**YFH1 – Frataxin homolog, mitochondrial, Saccharomyces cerevisiae**

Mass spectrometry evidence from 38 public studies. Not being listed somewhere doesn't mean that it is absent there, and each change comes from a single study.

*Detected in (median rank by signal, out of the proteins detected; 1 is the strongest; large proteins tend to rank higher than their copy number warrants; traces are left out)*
colonies [rank 500 of 2500 (1 study)]
cultured cells [rank 1500 of 3500 (29 studies, middle half 1000 to 2200)]

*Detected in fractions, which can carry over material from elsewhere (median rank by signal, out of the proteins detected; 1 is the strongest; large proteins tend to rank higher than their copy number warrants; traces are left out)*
cultured cells, mitochondria [rank 690 of 2800 (3 studies, 610 to 710)]

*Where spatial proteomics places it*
mitochondrion [yeast cells]

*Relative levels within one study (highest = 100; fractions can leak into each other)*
fractions of cultured cells: 30 kDa filter retentate 100, 100 kDa filter retentate 65, 50 kDa filter retentate 38

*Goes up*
clarified lysate of Saccharomyces cerevisiae BY4742 cells from log-phase culture | desiccated and rehydrated soluble fraction vs total lysate | 1.8-fold (n=3)

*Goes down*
whole-cell extract of alpha-factor G1-arrested Saccharomyces cerevisiae cells | Zeocin vs untreated, in arp8 deletion cells | 1.4-fold (n=3)
Saccharomyces cerevisiae cells | 42 °C for 60 min vs 25 °C, wild type | 1.9-fold (n=3)
Saccharomyces cerevisiae cells | 42 °C for 60 min vs 25 °C, Hsf1-depleted Msn2/4-deleted cells | 2.1-fold (n=3)
diploid SK1 budding yeast cells | 5 h vs 0 h in sporulation medium | 1.6-fold (n=3)
diploid SK1 budding yeast cells | 10 h vs 0 h in sporulation medium | 1.7-fold (n=3)